# Rattus norvegicus Neb, Nebulin

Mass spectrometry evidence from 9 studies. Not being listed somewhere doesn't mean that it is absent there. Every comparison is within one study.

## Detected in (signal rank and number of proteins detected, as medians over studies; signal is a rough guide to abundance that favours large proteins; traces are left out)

* plantaris muscle: #9 of 1100 (1 study)
* skeletal muscle: #81 of 3400 (1 study)
* tibialis anterior muscle: #52 of 640 (1 study)
* atrial cardiomyocytes: #570 of 4400 (1 study)
* lung: #800 of 5100 (1 study)
* R28 cells: #1100 of 4200 (1 study)
* testis: #1600 of 5600 (1 study)
* kidney: #3400 of 6500 (2 studies, 1200 to 5500)
* cardiomyocytes: #3500 of 5500 (1 study)

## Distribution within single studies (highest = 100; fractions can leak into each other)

* skeletal muscle 100, kidney 5, lung 5, testis 2

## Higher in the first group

* 7-day myotubes vs undifferentiated myoblasts — membrane-enriched fraction of rat L6 myoblast cell line differentiated into myotubes — 3.8x (n=3)

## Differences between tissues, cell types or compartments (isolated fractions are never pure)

* leg muscle vs kidney — Rattus norvegicus — 20x higher (n=4)

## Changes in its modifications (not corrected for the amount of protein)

* S5246 phosphorylation (F1M1J2): hyperosmotic stress vs untreated — differentiated rat L6 myotubes — 2.6x higher (n=3)
* S5249 phosphorylation (F1M1J2): hyperosmotic stress vs untreated — differentiated rat L6 myotubes — 2.6x higher (n=3)
* S5251 phosphorylation (F1M1J2): hyperosmotic stress vs untreated — differentiated rat L6 myotubes — 12x higher (n=3)
* S5299 phosphorylation (F1M1J2): hyperosmotic stress vs untreated — differentiated rat L6 myotubes — 2.9x higher (n=3)